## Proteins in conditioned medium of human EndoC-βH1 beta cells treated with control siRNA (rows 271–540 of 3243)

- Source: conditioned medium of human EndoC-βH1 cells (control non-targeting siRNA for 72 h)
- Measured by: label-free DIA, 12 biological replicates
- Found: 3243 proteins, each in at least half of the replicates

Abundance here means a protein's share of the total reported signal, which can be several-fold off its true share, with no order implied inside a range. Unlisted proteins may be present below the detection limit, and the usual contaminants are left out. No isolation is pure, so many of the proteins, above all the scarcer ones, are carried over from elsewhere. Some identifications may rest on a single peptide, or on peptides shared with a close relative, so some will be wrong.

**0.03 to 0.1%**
AASDHPPT; ABHD14B; ACLY; ACTR3; ADH5; ADPRS; AIFM1; AKR1A1; AKR1B1; ALDH9A1; ANP32A; AP1B1; APEH; APLP1; APP; ARHGAP1; ARHGDIA; ARL3; ARPC2; ATP5F1B; ATP5F1D; ATP6AP1.
ATP6AP2; ATP6V1A; B4GAT1; BANF1; BCAP31; BPNT1; BTD; BTF3L4; C1QBP; CACYBP; CAND1; CAP1; CAPZB; CARHSP1; CCDC124; CCT2; CCT3; CCT4; CCT5; CCT6A; CCT7; CD63.
CD99; CEP44; CHMP1B; CLCNKB; CLIC1; CLTA; CLTC; CMC2; CMPK1; CNDP2; CNTN1; COL4A1; COPE; CRK; CTNNA1; CUTA; CXCL12; CZIB; DAP; DBN1; DCXR; DDB1.
DDC; DDX5; DPP3; DPYSL5; DSTN; DUT; DYNLL1; DYNLL2; DYNLRB1; EDF1; EEF1A2; EEF1D; EIF1; EIF4A2; EIF4B; EIF4EBP1; EIF5A; ENO2; ENOPH1; ENSA; ENY2; EPCAM.
ERH; ERO1A; EWSR1; FAHD1; FASN; FDPS; FH; FUCA1; FUS; G3BP1; GAPDH; GCHFR; GCLC; GDI1; GLOD4; GLUL; GNB2; GNPDA1; GOT2; GRB2; GSN; GTF2A1.
H2AC21; HADH; HEPACAM2; HLA-A; HMGB2; HNRNPA3; HNRNPH1; HPCAL1; HSPD1; IAH1; IGFBP2; IGFBPL1; IMPA1; IRGQ; ISOC1; ISYNA1; JPT2; KHDRBS1; KRT18; KRT19; LGALS3BP; LRRC20.
LSM3; LSM8; MAGOHB; MAP1B; MAP1LC3A; MAP1LC3B2/MAP1LC3B; MAP2; MAPK1; MCM6; MESD; MYDGF; MYH10; MYH14; MYH9; MYL12B/MYL12A; NAGK; NAXE; NME1; NME2; NME2P1; NONO; NPM1.
NPTX2; NSFL1C; NUCB2; NUDC; NUDT5; PA2G4; PABPC1; PAFAH1B2; PAICS; PAK2; PAXX; PCBD2; PCNA; PCSK2; PDCD5; PDIA4; PEPD; PFDN1; PFDN2; PGAM1; PGM2; PITPNB.
PLCXD3; PLPBP; PPA1; PPCS; PPIF; PPP1CB; PPP1R1A; PRDX4; PRKCSH; PSAT1; PSMA1; PSMB4; PSMB7; PTGR1; PTK7; PTPN11; PTPRF; PUF60; RACK1; RANBP1; RANBP3; RBBP4.
RBBP7; RCC2; ROBO1; RPL10A; RPLP1; RPS10; RPS13; RPS16; RPS20; RPS21; RPS25; RPS26/RPS26P11; RPS3; RPS8; RPS9; RRBP1; RYR3; S100A11; SARNP; SCG5; SEPTIN7; SERBP1.
SERPINE2; SET; SF3B3; SFPQ; SH3BGRL3; SLIT1; SNRPA; SNRPB/SNRPN; SNRPGP15/SNRPG; SPTAN1; SPTBN1; SRP9; SRSF1; SRSF3; SSBP1; SSRP1; STXBP1; SUB1; SUMO1; SUMO2; SYNCRIP; TCP1.
TFG; THUMPD1; TIMM9; TMSB4X; TP53I3; TPD52L2; TPT1; TSNAX; TUBB; TWF2; TWSG1; TXNDC12; TXNDC17; TXNRD1; U2AF2; UBA1; UBA2; UBE2A; UBE2D3/UBE2D2; UBE2K; UBE2L3; UBE2V2.
UFM1; USP14; VAPB; VAT1; WDR1; YKT6.